Glucose-6-phosphate isomerase (GPI), Cavia porcellus

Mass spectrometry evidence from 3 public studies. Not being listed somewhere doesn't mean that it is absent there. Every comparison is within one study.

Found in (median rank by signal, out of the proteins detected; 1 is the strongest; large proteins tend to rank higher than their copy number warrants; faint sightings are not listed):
retina	no. 43 of 6600 (1 study)
choroid	no. 190 of 6700 (1 study)
sclera	no. 190 of 6100 (1 study)
cochlea	no. 130 of 1300 (1 study)

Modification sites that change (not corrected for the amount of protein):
S237 phosphorylation (XP_003467245.1): aortic constriction plus isoproterenol heart failure vs sham control, in left ventricle free wall of guinea pig hearts: 1.4-fold lower (n=4)